**Schizosaccharomyces pombe SPAC922.07c (Putative aldehyde dehydrogenase-like protein C922.07c) [Q9URW9]**

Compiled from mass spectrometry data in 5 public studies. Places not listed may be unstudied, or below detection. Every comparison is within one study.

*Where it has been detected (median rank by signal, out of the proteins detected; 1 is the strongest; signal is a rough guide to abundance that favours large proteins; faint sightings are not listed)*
- cultured cells  rank 900 of 2400 (3 studies, 900 to 1400)

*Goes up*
- Schizosaccharomyces pombe whole-cell lysates; phosphate-free medium for 4 h vs before starvation: 2×
- Schizosaccharomyces pombe whole-cell lysates; phosphate-free medium for 8 h vs before starvation: 2×
- Schizosaccharomyces pombe whole-cell lysates; phosphate-free medium for 12 h vs before starvation: 2×
- Schizosaccharomyces pombe whole-cell lysates; phosphate-free medium for 24 h vs before starvation: 1.7×
- culture medium of Schizosaccharomyces pombe cells grown in defined synthetic medium for 12 h; phosphate starvation for 12 h vs phosphate-replete medium: 1.8× (n=3)